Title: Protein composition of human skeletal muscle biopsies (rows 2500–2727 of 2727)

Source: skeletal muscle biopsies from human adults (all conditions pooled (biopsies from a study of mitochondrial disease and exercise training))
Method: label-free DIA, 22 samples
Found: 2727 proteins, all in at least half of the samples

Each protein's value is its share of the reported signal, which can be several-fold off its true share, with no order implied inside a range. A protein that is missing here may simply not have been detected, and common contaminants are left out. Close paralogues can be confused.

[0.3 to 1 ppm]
ABCB8 (Mitochondrial potassium channel ATP-binding subunit)
ACIN1 (Apoptotic chromatin condensation inducer in the nucleus)
ACLY (ATP-citrate synthase)
ACYP1 (Acylphosphatase-1)
AGPS (Alkyldihydroxyacetonephosphate synthase, peroxisomal)
API5 (Apoptosis inhibitor 5)
ATP2B1 (Plasma membrane calcium-transporting ATPase 1)
ATP8A1 (Phospholipid-transporting ATPase IA)
C6 (Complement component C6)
C6orf47 (Uncharacterized protein C6orf47)
CBX3 (Chromobox protein homolog 3)
CC2D1A (Isoform of Q6P1N0, Coiled-coil and C2 domain containing 1A)
CCAR2 (Cell cycle and apoptosis regulator protein 2)
CCDC50 (Coiled-coil domain-containing protein 50)
CD151 (CD151 antigen)
CD81 (Isoform of P60033, Tetraspanin)
CD99L2 (CD99 antigen-like protein 2)
CHMP4A (Charged multivesicular body protein 4a)
CHTOP (Chromatin target of PRMT1 protein)
CKAP4 (Cytoskeleton-associated protein 4)
CKAP5 (Cytoskeleton-associated protein 5)
CLPTM1 (Putative lipid scramblase CLPTM1)
CMAS (N-acylneuraminate cytidylyltransferase)
COA1 (Cytochrome c oxidase assembly factor 1 homolog)
COL14A1 (Collagen alpha-1(XIV) chain)
COQ10B (Coenzyme Q-binding protein COQ10 homolog B, mitochondrial)
CORO1A (Coronin-1A)
CORO1C (Coronin-1C)
CPOX (Oxygen-dependent coproporphyrinogen-III oxidase, mitochondrial)
CRK (Adapter molecule crk)
CTPS1 (CTP synthase 1)
CYFIP1 (Cytoplasmic FMR1-interacting protein 1)
DPM1 (Dolichol-phosphate mannosyltransferase subunit 1)
DPP7 (Dipeptidyl peptidase 2)
DPP9 (Dipeptidyl peptidase 9)
DST (Dystonin)
EGFLAM (Pikachurin)
EIF2B5 (Translation initiation factor eIF2B subunit epsilon)
EIF4G3 (Eukaryotic translation initiation factor 4 gamma 3)
EXOC4 (Exocyst complex component 4)
FAM185A (Protein FAM185A)
FBXO40 (F-box only protein 40)
FHL2 (Four and a half LIM domains protein 2)
FILIP1 (Filamin-A-interacting protein 1)
FLYWCH2 (FLYWCH family member 2)
GALT (Galactose-1-phosphate uridylyltransferase)
GAPVD1 (GTPase-activating protein and VPS9 domain-containing protein 1)
GBF1 (Golgi-specific brefeldin A-resistance guanine nucleotide exchange factor 1)
GFPT1 (Glutamine--fructose-6-phosphate aminotransferase [isomerizing] 1)
GGACT (Gamma-glutamylaminecyclotransferase)
GMPS (GMP synthase [glutamine-hydrolyzing])
GOLGA4 (Golgin subfamily A member 4)
GOSR2 (Golgi SNAP receptor complex member 2)
GSTT2/GSTT2B (Glutathione S-transferase theta-2)
H0YIV9 (readthrough, Glutamyl-tRNA(Gln) amidotransferase subunit C, mitochondrial)
HECTD3 (E3 ubiquitin-protein ligase HECTD3)
HERC4 (Probable E3 ubiquitin-protein ligase HERC4)
HNRNPUL1 (Heterogeneous nuclear ribonucleoprotein U-like protein 1)
HOMER3 (Homer protein homolog 3)
HSPA14 (Heat shock 70 kDa protein 14)
IGBP1 (Immunoglobulin-binding protein 1)
IGF2R (Cation-independent mannose-6-phosphate receptor)
IGLV3-21 (Immunoglobulin lambda variable 3-21)
IPO9 (Importin-9)
ISCU (Iron-sulfur cluster assembly enzyme ISCU)
ITGA1 (Integrin alpha-1)
ITGAV (Integrin alpha-V)
KANK2 (KN motif and ankyrin repeat domain-containing protein 2)
KANK3 (KN motif and ankyrin repeat domain-containing protein 3)
KBTBD12 (Kelch repeat and BTB domain-containing protein 12)
KLHL21 (Kelch-like protein 21)
KLHL22 (Kelch-like protein 22)
LBR (Delta(14)-sterol reductase LBR)
LRRC57 (Leucine-rich repeat-containing protein 57)
LRRFIP2 (Leucine-rich repeat flightless-interacting protein 2)
MAGOH/MAGOHB (Protein mago nashi homolog)
MAP1S (Microtubule-associated protein 1S)
MARCHF5 (E3 ubiquitin-protein ligase MARCHF5)
MFGE8 (Lactadherin)
MIA2 (Melanoma inhibitory activity protein 2)
MIB2 (E3 ubiquitin-protein ligase MIB2)
MIPEP (Mitochondrial intermediate peptidase)
MRPL24 (Large ribosomal subunit protein uL24m)
MRPL30 (Large ribosomal subunit protein uL30m)
MRPL48 (Large ribosomal subunit protein mL48)
MYG1 (MYG1 exonuclease)
MYORG (Myogenesis-regulating glycosidase)
NAA10 (N-alpha-acetyltransferase 10)
NAA25 (N-alpha-acetyltransferase 25, NatB auxiliary subunit)
NBAS (NBAS subunit of NRZ tethering complex)
NDUFAF6 (NADH dehydrogenase (ubiquinone) complex I, assembly factor 6)
NEU3 (Sialidase-3)
NMD3 (60S ribosomal export protein NMD3)
NME3 (Nucleoside diphosphate kinase 3)
NMNAT1 (Nicotinamide/nicotinic acid mononucleotide adenylyltransferase 1)
NNMT (Nicotinamide N-methyltransferase)
NOP58 (Nucleolar protein 58)
NRDC (Nardilysin)
NUB1 (NEDD8 ultimate buster 1)
NUBP1 (Cytosolic Fe-S cluster assembly factor NUBP1)
NUP205 (Nuclear pore complex protein Nup205)
NUP98 (Nuclear pore complex protein Nup98-Nup96)
OBSL1 (Obscurin-like protein 1)
OMA1 (Metalloendopeptidase OMA1, mitochondrial)
OSBPL9 (Oxysterol-binding protein-related protein 9)
PCM1 (Pericentriolar material 1 protein)
PCNT (Pericentrin)
PDE12 (2',5'-phosphodiesterase 12)
PHGDH (D-3-phosphoglycerate dehydrogenase)
PICALM (Phosphatidylinositol-binding clathrin assembly protein)
PODXL (Podocalyxin)
PON1 (Serum paraoxonase/arylesterase 1)
PPIC (Peptidyl-prolyl cis-trans isomerase C)
PTK2 (Focal adhesion kinase 1)
PTPN23 (Tyrosine-protein phosphatase non-receptor type 23)
PYM1 (Partner of Y14 and mago)
RAB3GAP2 (Rab3 GTPase-activating protein non-catalytic subunit)
RABGAP1 (Rab GTPase-activating protein 1)
RABGEF1 (Rab5 GDP/GTP exchange factor)
RABGGTB (Geranylgeranyl transferase type-2 subunit beta)
RANBP2 (E3 SUMO-protein ligase RanBP2)
RANBP3 (Ran-binding protein 3)
RAP2C (Ras-related protein Rap-2c)
RBM3 (RNA-binding protein 3)
REEP1 (Isoform of Q9H902, Receptor expression-enhancing protein)
RETREG3 (Reticulophagy regulator 3)
RFTN1 (Raftlin)
RHEB (GTP-binding protein Rheb)
RILPL1 (RILP-like protein 1)
RNF146 (E3 ubiquitin-protein ligase RNF146)
RRBP1 (Ribosome-binding protein 1)
RYR3 (Ryanodine receptor 3)
SELENOO (Protein adenylyltransferase SelO, mitochondrial)
SEPHS1 (Selenide, water dikinase 1)
SF3A1 (Splicing factor 3A subunit 1)
SF3A3 (Splicing factor 3A subunit 3)
SKIC2 (Superkiller complex protein 2)
SMC1A (Structural maintenance of chromosomes protein 1A)
SNAP23 (Synaptosomal-associated protein 23)
SNF8 (Vacuolar-sorting protein SNF8)
SPATA20 (Spermatogenesis-associated protein 20)
STK24 (Serine/threonine-protein kinase 24)
STK38L (Serine/threonine-protein kinase 38-like)
SUGP2 (SURP and G-patch domain-containing protein 2)
SYNE1 (Nesprin-1)
TAB1 (TGF-beta-activated kinase 1 and MAP3K7-binding protein 1)
TBCD (Tubulin-specific chaperone D)
TBCE (Tubulin-specific chaperone E)
TCERG1 (Transcription elongation regulator 1)
TGFB1I1 (Transforming growth factor beta-1-induced transcript 1 protein)
THRAP3 (Thyroid hormone receptor-associated protein 3)
THUMPD1 (THUMP domain-containing protein 1)
TMED1 (Transmembrane emp24 domain-containing protein 1)
TMEM120A (Transmembrane protein 120A)
TNFAIP2 (Tumor necrosis factor alpha-induced protein 2)
TNKS1BP1 (182 kDa tankyrase-1-binding protein)
TOP2B (DNA topoisomerase 2-beta)
U2AF1 (Splicing factor U2AF 35 kDa subunit)
UBA2 (SUMO-activating enzyme subunit 2)
UBE2F (NEDD8-conjugating enzyme UBE2F)
UBE4A (Ubiquitin conjugation factor E4 A)
UBXN6 (UBX domain-containing protein 6)
USE1 (Vesicle transport protein USE1)
VCAN (Versican core protein)
VPS13A (Intermembrane lipid transfer protein VPS13A)
VPS36 (Vacuolar protein-sorting-associated protein 36)
WDR26 (Isoform of Q9H7D7, WD repeat-containing protein 26)
WFS1 (Wolframin)
WNK1 (Serine/threonine-protein kinase WNK1)
YIF1A (Protein YIF1A)
ZER1 (Protein zer-1 homolog)

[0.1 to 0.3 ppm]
ABCB10 (ATP-binding cassette sub-family B member 10, mitochondrial)
ABCC9 (ATP-binding cassette sub-family C member 9)
ARHGAP18 (Rho GTPase-activating protein 18)
ARVCF (Splicing regulator ARVCF)
CRBN (Protein cereblon)
DHCR7 (7-dehydrocholesterol reductase)
DNAJC13 (DnaJ homolog subfamily C member 13)
DNASE1L1 (Deoxyribonuclease-1-like 1)
EIPR1 (EARP and GARP complex-interacting protein 1)
FCGRT (IgG receptor FcRn large subunit p51)
FEN1 (Flap endonuclease 1)
GALNT2 (Polypeptide N-acetylgalactosaminyltransferase 2)
HDHD3 (Haloacid dehalogenase-like hydrolase domain-containing protein 3)
HERC1 (Probable E3 ubiquitin-protein ligase HERC1)
HMCN2 (Hemicentin-2)
HSPA12A (Heat shock 70 kDa protein 12A)
KIF13A (Kinesin-like protein KIF13A)
LIMA1 (LIM domain and actin-binding protein 1)
Mgu (Uroporphyrinogen-III synthase)
MOCS3 (Adenylyltransferase and sulfurtransferase MOCS3)
MRPS18A (Large ribosomal subunit protein mL66)
NCSTN (Isoform of Q92542, Nicastrin)
NOP56 (Nucleolar protein 56)
NUP133 (Nuclear pore complex protein Nup133)
NUP35 (Nucleoporin NUP35)
PCID2 (PCI domain-containing protein 2)
PEX11B (Peroxisomal membrane protein 11B)
PHYHD1 (Phytanoyl-CoA dioxygenase domain-containing protein 1)
PHYKPL (5-phosphohydroxy-L-lysine phospho-lyase)
PRKAG2 (5'-AMP-activated protein kinase subunit gamma-2)
RNF14 (E3 ubiquitin-protein ligase RNF14)
SCN4A (Sodium channel protein type 4 subunit alpha)
SERINC1 (Serine incorporator 1)
SLC12A2 (Solute carrier family 12 member 2)
SPARC (SPARC)
THBD (Thrombomodulin)
TJP1 (Tight junction protein 1)
TM9SF2 (Transmembrane 9 superfamily member 2)
TMT1B (Thiol S-methyltransferase TMT1B)
TXNDC9 (Thioredoxin domain-containing protein 9)
UBR1 (E3 ubiquitin-protein ligase UBR1)
VASP (Vasodilator-stimulated phosphoprotein)
VCPIP1 (Deubiquitinating protein VCPIP1)
WASHC2A/WASHC2C (WASH complex subunit 2A)
WASHC5 (WASH complex subunit 5)
ZC3HC1 (Zinc finger C3HC-type protein 1)
ZPR1 (Zinc finger protein ZPR1)

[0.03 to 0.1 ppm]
ATP6V1D (V-type proton ATPase subunit D)
ECSIT (Evolutionarily conserved signaling intermediate in Toll pathway, mitochondrial)
EMCN (Endomucin)
FHIP2A (FHF complex subunit HOOK interacting protein 2A)
GUCY1B1 (Guanylate cyclase soluble subunit beta-1)
IFI16 (Gamma-interferon-inducible protein 16)
KLKB1 (Plasma kallikrein)
SAFB (Scaffold attachment factor B1)
UEVLD (Ubiquitin-conjugating enzyme E2 variant 3)
VLDLR (Very low-density lipoprotein receptor)